C3h9orf78 (Similar to human chromosome 9 open reading frame 78) in Rattus norvegicus

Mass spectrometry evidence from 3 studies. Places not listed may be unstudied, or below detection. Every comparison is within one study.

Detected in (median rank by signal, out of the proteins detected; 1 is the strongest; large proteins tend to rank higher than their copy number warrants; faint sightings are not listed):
PC12 cells  #2000 of 3900 (1 study)
INS-1 cells  #2300 of 5000 (1 study)
INS-1E cells  #4700 of 10000 (1 study)

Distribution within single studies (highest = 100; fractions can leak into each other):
fractions of INS-1E cells: cytoplasm 100, whole 39, nucleus 28, membranes 7

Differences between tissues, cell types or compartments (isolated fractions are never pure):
Rattus norvegicus INS-1E cells; cytoplasm vs total lysate: 1.8× higher (n=3)
Rattus norvegicus INS-1E cells; membrane fraction vs total lysate: 7.3× lower (n=3)